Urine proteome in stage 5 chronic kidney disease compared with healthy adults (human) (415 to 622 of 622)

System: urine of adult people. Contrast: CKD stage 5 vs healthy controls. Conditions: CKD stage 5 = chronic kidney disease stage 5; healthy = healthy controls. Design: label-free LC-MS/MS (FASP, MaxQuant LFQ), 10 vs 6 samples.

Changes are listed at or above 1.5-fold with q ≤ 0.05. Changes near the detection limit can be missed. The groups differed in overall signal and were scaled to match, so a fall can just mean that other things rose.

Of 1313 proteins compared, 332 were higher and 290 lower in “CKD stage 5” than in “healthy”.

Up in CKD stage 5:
MYDGF Myeloid-derived growth factor; 5.1x, 8/10 agree
GPX4 Phospholipid hydroperoxide glutathione peroxidase GPX4; 5x, 2/2 agree
TNFRSF12A Tumor necrosis factor receptor superfamily member 12A; 5x, 10/10 agree
ITGAM Integrin alpha-M; 5x, 4/4 agree
SELP P-selectin; 4.9x, 2/2 agree
LAMA3 Laminin subunit alpha-3; 4.9x, 3/3 agree
SKP1 S-phase kinase-associated protein 1; 4.8x, 6/6 agree
IGHG2 Immunoglobulin heavy constant gamma 2; 4.8x, 8/10 agree
GPC6 Glypican-6; 4.8x, 2/2 agree
COTL1 Coactosin-like protein; 4.8x, 10/10 agree
REG1B Lithostathine-1-beta; 4.8x, 7/7 agree
SCARF2 Scavenger receptor class F member 2; 4.7x, 2/2 agree
SERPINA4 Kallistatin; 4.6x, 9/10 agree
AZGP1 Zinc-alpha-2-glycoprotein; 4.6x, 10/10 agree
F12 Coagulation factor XII; 4.5x, 10/10 agree
ARF1/ARF3 ADP-ribosylation factor 1; 4.5x, 2/2 agree
IGKV3-11; 4.4x, 10/10 agree
IGFBP2 Insulin-like growth factor-binding protein 2; 4.4x, 10/10 agree
IGLV2-18 Immunoglobulin lambda variable 2-18; 4.3x, 10/10 agree
IGHV3OR15-7 Immunoglobulin heavy variable 3/OR15-7 (pseudogene); 4.3x, 9/10 agree
ADIPOQ Adiponectin; 4.2x, 9/10 agree
A1BG Alpha-1B-glycoprotein; 4.2x, 8/10 agree
CDH19 Cadherin-19; 4.2x, 6/6 agree
SPARC SPARC; 4.2x, 5/5 agree
ARHGDIB Rho GDP-dissociation inhibitor 2; 4.2x, 8/8 agree
IGHV3-72 Immunoglobulin heavy variable 3-72; 4.2x, 10/10 agree
BPGM Bisphosphoglycerate mutase; 4.1x, 3/3 agree
E7ETN3 Complement C2; 4.1x, 5/5 agree
SPP2 Secreted phosphoprotein 24; 4.1x, 8/8 agree
PRSS23 Serine protease 23; 4x, 8/8 agree
MDH1 Malate dehydrogenase, cytoplasmic; 4x, 10/10 agree
PGRMC1 Membrane-associated progesterone receptor component 1; 4x, 6/8 agree
SIRPB2 Signal-regulatory protein beta-2; 4x, 5/5 agree
PARK7 Parkinson disease protein 7; 4x, 8/10 agree
DAG1 Dystroglycan 1; 4x, 9/9 agree
CPD Carboxypeptidase D; 3.9x, 4/4 agree
UEVLD Ubiquitin-conjugating enzyme E2 variant 3; 3.9x, 3/3 agree
EPS8 Epidermal growth factor receptor kinase substrate 8; 3.9x, 9/9 agree
PACSIN3 Protein kinase C and casein kinase substrate in neurons protein 3; 3.9x, 7/7 agree
IGHV3OR16-12 Immunoglobulin heavy variable 3/OR16-12 (non-functional); 3.8x, 8/10 agree
A00001; 3.8x, 10/10 agree
SLC8A1 Sodium/calcium exchanger 1; 3.8x, 3/3 agree
HDGF Hepatoma-derived growth factor; 3.8x, 5/5 agree
CTSS Cathepsin S; 3.8x, 6/7 agree
DBI Acyl-CoA-binding protein; 3.7x, 10/10 agree
PRDX3 Thioredoxin-dependent peroxide reductase, mitochondrial; 3.7x, 5/5 agree
NOTCH1 Neurogenic locus notch homolog protein 1; 3.7x, 3/3 agree
LMNA Prelamin-A/C; 3.7x, 6/6 agree
A0A087X0N5; 3.6x, 10/10 agree
IGFBP3 Insulin-like growth factor-binding protein 3; 3.6x, 10/10 agree
IGLV1-47 Immunoglobulin lambda variable 1-47; 3.6x, 10/10 agree
MMP2 72 kDa type IV collagenase; 3.6x, 4/4 agree
CRKL Crk-like protein; 3.6x, 3/3 agree
IGKV2D-29 Immunoglobulin kappa variable 2D-29; 3.5x, 10/10 agree
CSTB Cystatin-B; 3.5x, 10/10 agree
RAD23B UV excision repair protein RAD23 homolog B; 3.5x, 5/5 agree
REG1A Lithostathine-1-alpha; 3.5x, 9/10 agree
ITLN1 Intelectin-1; 3.4x, 8/8 agree
ENOPH1 Enolase-phosphatase E1; 3.4x, 5/5 agree
ST3GAL6 Type 2 lactosamine alpha-2,3-sialyltransferase; 3.3x, 8/8 agree
CXADR Coxsackievirus and adenovirus receptor; 3.3x, 9/9 agree
IGKV3-20 Immunoglobulin kappa variable 3-20; 3.3x, 10/10 agree
FURIN Furin; 3.3x, 9/10 agree
CALR Calreticulin; 3.3x, 7/10 agree
TAGLN2 Transgelin-2; 3.3x, 7/7 agree
CHGA Chromogranin-A; 3.2x, 8/9 agree
SOD1 Superoxide dismutase [Cu-Zn]; 3.2x, 10/10 agree
IGKV1-33 Immunoglobulin kappa variable 1-33; 3.2x, 10/10 agree
FAM3C Protein FAM3C; 3.2x, 9/10 agree
LRRC15 Leucine-rich repeat-containing protein 15; 3.2x, 2/2 agree
COL6A3 Collagen alpha-3(VI) chain; 3.2x, 10/10 agree
CRK Adapter molecule crk; 3.2x, 9/9 agree
VSIG4 V-set and immunoglobulin domain-containing protein 4; 3.2x, 9/10 agree
KRT8 Keratin, type II cytoskeletal 8; 3.1x, 7/7 agree
C4B Complement C4-B; 3.1x, 10/10 agree
IGKV1-39 Immunoglobulin kappa variable 1-39; 3.1x, 10/10 agree
APOM Apolipoprotein M; 3.1x, 9/10 agree
IGLV1-40 Immunoglobulin lambda variable 1-40; 3.1x, 10/10 agree
IGKV2D-24 Probable non-functional immunoglobulin kappa variable 2D-24; 3x, 10/10 agree
TBCB Tubulin-folding cofactor B; 3x, 10/10 agree
LCN2 Neutrophil gelatinase-associated lipocalin; 3x, 10/10 agree
CD93 Complement component C1q receptor; 2.9x, 8/8 agree
COL7A1 Collagen alpha-1(VII) chain; 2.9x, 9/10 agree
NPC2 NPC intracellular cholesterol transporter 2; 2.9x, 9/10 agree
IGKV1-16 Immunoglobulin kappa variable 1-16; 2.8x, 10/10 agree
TXNDC5 Thioredoxin domain-containing protein 5; 2.8x, 9/10 agree
IGLV8-61 Immunoglobulin lambda variable 8-61; 2.8x, 10/10 agree
PTX3 Pentraxin-related protein PTX3; 2.8x, 5/5 agree
MEPE Matrix extracellular phosphoglycoprotein; 2.7x, 7/7 agree
IGHV3-7 Immunoglobulin heavy variable 3-7; 2.7x, 6/6 agree
SPINK1 Serine protease inhibitor Kazal-type 1; 2.7x, 10/10 agree
ADGRB2 Adhesion G protein-coupled receptor B2; 2.7x, 5/5 agree
SPARCL1 SPARC-like protein 1; 2.7x, 10/10 agree
HEBP2 Heme-binding protein 2; 2.7x, 9/9 agree
IGF2 Insulin-like growth factor 2; 2.7x, 8/10 agree
IGKV4-1 Immunoglobulin kappa variable 4-1; 2.6x, 10/10 agree
ADAMDEC1 ADAM DEC1; 2.6x, 7/7 agree
IGKV3-15 Immunoglobulin kappa variable 3-15; 2.5x, 10/10 agree
MEP1A Meprin A subunit alpha; 2.5x, 9/10 agree
IGLL1 Immunoglobulin lambda-like polypeptide 1; 2.5x, 9/10 agree
PTGDS Prostaglandin-H2 D-isomerase; 2.5x, 9/10 agree
TGFBR2 TGF-beta receptor type-2; 2.5x, 9/10 agree
AHSG Alpha-2-HS-glycoprotein; 2.5x, 8/10 agree
COL3A1 Collagen alpha-1(III) chain; 2.5x, 10/10 agree
PLXND1 Plexin-D1; 2.4x, 9/9 agree
VCL Vinculin; 2.4x, 7/7 agree
SERPINF2 Alpha-2-antiplasmin; 2.4x, 9/10 agree
AMPH Amphiphysin; 2.4x, 6/7 agree
CHGB Secretogranin-1; 2.3x, 8/9 agree
SSC5D Soluble scavenger receptor cysteine-rich domain-containing protein SSC5D; 2.3x, 6/6 agree
TNFRSF1A Tumor necrosis factor receptor superfamily member 1A; 2.3x, 10/10 agree
AMBP Protein AMBP; 2.3x, 10/10 agree
IGKV1D-12 Immunoglobulin kappa variable 1D-12; 2.2x, 9/10 agree
UBC Ubiquitin-60S ribosomal protein L40; 2.2x, 9/10 agree
FBLN1 Fibulin-1; 2x, 10/10 agree
PCDHGC5 Protocadherin gamma-C5; 2x, 10/10 agree
CLPS Colipase; 1.7x, 7/7 agree

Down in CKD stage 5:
NEU1 Sialidase-1; 4.8x, 6/6 agree
PLA2G15 Lysosomal phospholipase A and acyltransferase; 4.7x, 8/8 agree
EZR Ezrin; 4.6x, 9/10 agree
CD300LG CMRF35-like molecule 9; 4.5x, 8/8 agree
CDH15 Cadherin-15; 4.5x, 7/7 agree
SERPINI1 Neuroserpin; 4.5x, 6/6 agree
TINAG Tubulointerstitial nephritis antigen; 4.4x, 2/2 agree
GSTM3 Glutathione S-transferase Mu 3; 4.4x, 9/9 agree
CEACAM1 Cell adhesion molecule CEACAM1; 4.4x, 5/5 agree
LTBP2 Latent-transforming growth factor beta-binding protein 2; 4.4x, 10/10 agree
WNK1 Serine/threonine-protein kinase WNK1; 4.3x, 9/10 agree
FBLN7 Fibulin-7; 4.3x, 7/8 agree
RNASE2 Non-secretory ribonuclease; 4.3x, 10/10 agree
LRP1 Prolow-density lipoprotein receptor-related protein 1; 4.3x, 4/4 agree
EIF6 Eukaryotic translation initiation factor 6; 4.3x, 9/9 agree
GLA Alpha-galactosidase A; 4.2x, 8/8 agree
SLITRK1 SLIT and NTRK-like protein 1; 4.2x, 6/6 agree
TNXB Tenascin-X; 4.2x, 9/10 agree
LTBR Tumor necrosis factor receptor superfamily member 3; 4.1x, 3/3 agree
CPN2 Carboxypeptidase N subunit 2; 4.1x, 9/9 agree
PSCA Prostate stem cell antigen; 4.1x, 5/5 agree
NHLRC3 NHL repeat-containing protein 3; 4.1x, 10/10 agree
ATP1B1 Sodium/potassium-transporting ATPase subunit beta-1; 4x, 2/2 agree
CDH1 Cadherin-1; 3.9x, 10/10 agree
COL15A1 Collagen alpha-1(XV) chain; 3.9x, 10/10 agree
CLN5 Bis(monoacylglycero)phosphate synthase CLN5; 3.9x, 8/8 agree
SPINT2 Kunitz-type protease inhibitor 2; 3.9x, 10/10 agree
HSPA5 Endoplasmic reticulum chaperone BiP; 3.9x, 8/10 agree
INAFM2 Putative transmembrane protein INAFM2; 3.8x, 8/8 agree
PTPRN Receptor-type tyrosine-protein phosphatase-like N; 3.8x, 5/5 agree
NECTIN2 Nectin-2; 3.8x, 10/10 agree
MASP2 Mannan-binding lectin serine protease 2; 3.7x, 10/10 agree
MYLK Myosin light chain kinase, smooth muscle; 3.7x, 4/4 agree
CD300A CMRF35-like molecule 8; 3.7x, 6/6 agree
ANGPTL2 Angiopoietin-related protein 2; 3.6x, 8/8 agree
ADGRF5 Adhesion G protein-coupled receptor F5; 3.6x, 4/4 agree
CD160 CD160 antigen; 3.6x, 5/5 agree
PIK3IP1 Phosphoinositide-3-kinase-interacting protein 1; 3.5x, 10/10 agree
SELENBP1 Methanethiol oxidase; 3.5x, 10/10 agree
FZD2/FZD7 Frizzled-2; 3.5x, 7/7 agree
LGALS3BP Galectin-3-binding protein; 3.4x, 10/10 agree
BHMT Betaine--homocysteine S-methyltransferase 1; 3.4x, 8/10 agree
DNPH1 5-hydroxymethyl-dUMP N-hydrolase; 3.4x, 3/3 agree
AKR1A1 Aldo-keto reductase family 1 member A1; 3.3x, 10/10 agree
THBS1 Thrombospondin-1; 3.3x, 9/10 agree
GPR180 Integral membrane protein GPR180; 3.3x, 3/3 agree
PCSK1N ProSAAS; 3.3x, 8/8 agree
PDGFB Platelet-derived growth factor subunit B; 3.3x, 8/10 agree
ROR1 Inactive tyrosine-protein kinase transmembrane receptor ROR1; 3.3x, 5/5 agree
PROM2 Prominin-2; 3.2x, 6/6 agree
ANPEP Aminopeptidase N; 3.1x, 9/10 agree
CTSB Cathepsin B; 3.1x, 10/10 agree
ISLR Immunoglobulin superfamily containing leucine-rich repeat protein; 3.1x, 7/9 agree
CD300E CMRF35-like molecule 2; 3.1x, 6/6 agree
CTTN Src substrate cortactin; 3.1x, 5/5 agree
PLXDC1 Plexin domain-containing protein 1; 3x, 8/8 agree
CD55 Complement decay-accelerating factor; 3x, 10/10 agree
GNS N-acetylglucosamine-6-sulfatase; 3x, 9/10 agree
FLNB Filamin-B; 3x, 6/7 agree
GPC1 Glypican-1; 3x, 8/8 agree
LMAN2 Vesicular integral-membrane protein VIP36; 2.9x, 10/10 agree
FGFR2 Fibroblast growth factor receptor 2; 2.9x, 4/4 agree
LAMP1 Lysosome-associated membrane glycoprotein 1; 2.9x, 8/9 agree
APOD Apolipoprotein D; 2.9x, 10/10 agree
TNC Tenascin; 2.9x, 7/8 agree
ITGB1 Integrin beta-1; 2.8x, 8/8 agree
COL6A2 Collagen alpha-2(VI) chain; 2.8x, 7/7 agree
MRC2 C-type mannose receptor 2; 2.7x, 5/5 agree
CTBS Di-N-acetylchitobiase; 2.7x, 10/10 agree
SIAE Sialate O-acetylesterase; 2.7x, 10/10 agree
CD27 CD27 antigen; 2.7x, 9/10 agree
YIPF3 Protein YIPF3; 2.5x, 10/10 agree
LCAT Phosphatidylcholine-sterol acyltransferase; 2.5x, 10/10 agree
PEBP1 Phosphatidylethanolamine-binding protein 1; 2.5x, 9/10 agree
CD276 CD276 antigen; 2.4x, 9/9 agree
PCDH12 Protocadherin-12; 2.4x, 7/7 agree
CTSC Dipeptidyl peptidase 1; 2.4x, 8/10 agree
C1RL Complement C1r subcomponent-like protein; 2.4x, 10/10 agree
CD14 Monocyte differentiation antigen CD14; 2.4x, 9/10 agree
IGFBP7 Insulin-like growth factor-binding protein 7; 2.3x, 10/10 agree
PGLYRP1 Peptidoglycan recognition protein 1; 2.3x, 10/10 agree
FBN1 Fibrillin-1; 2.3x, 9/10 agree
ATRN Attractin; 2.2x, 10/10 agree
ATP6AP1 V-type proton ATPase subunit S1; 2.2x, 8/9 agree
SERPINA5 Plasma serine protease inhibitor; 2.1x, 10/10 agree
HMCN2 Hemicentin-2; 2.1x, 8/8 agree
BTD Biotinidase; 1.9x, 9/10 agree
CDH13 Cadherin-13; 1.9x, 10/10 agree
TIMP2 Metalloproteinase inhibitor 2; 1.8x, 7/7 agree
QSOX1 Sulfhydryl oxidase 1; 1.7x, 10/10 agree
PRNP Major prion protein; 1.6x, 10/10 agree